PC O-16:1_16:1

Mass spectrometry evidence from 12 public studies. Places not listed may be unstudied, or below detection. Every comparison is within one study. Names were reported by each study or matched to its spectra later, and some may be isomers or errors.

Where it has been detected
- right ventricle (Ovis aries)  2 studies
- HEK293 cells (Homo sapiens)  1 study
- tongue (Homo sapiens)  1 study
- A549 cells (Homo sapiens)  1 study
- A549 cells (Homo sapiens with Rickettsia parkeri)  1 study
- HCT116 spheroids (Homo sapiens)  1 study
- HT-29 spheroids (Homo sapiens)  1 study
- PANC-1 cells (Homo sapiens)  1 study
- MIA PaCa-2 cells (Homo sapiens)  1 study
- RCC4 cells (Homo sapiens)  1 study
- ear skin (Mus musculus)  1 study
- bone marrow-derived macrophages (Mus musculus)  1 study
- cultured cells (Mycoplasma mycoides)  1 study
- optic tectum (Xenopus laevis)  1 study

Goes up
- pansteatitis vs healthy, in males [adipose tissue of wild-caught male Mozambique tilapia from Loskop Dam]: 1.6x (n=9)
- cerulenin (IC50, 48 h) vs control [human HCT 116 colorectal cancer spheroids]: 1.7x (n=5)

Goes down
- LPS plus IFNγ vs untreated [bone marrow-derived macrophages from mice]: 3.1x (n=4)
- gemcitabine-resistant vs control [human MiaPaCa2 pancreatic cancer cells]: 1.7x (n=3)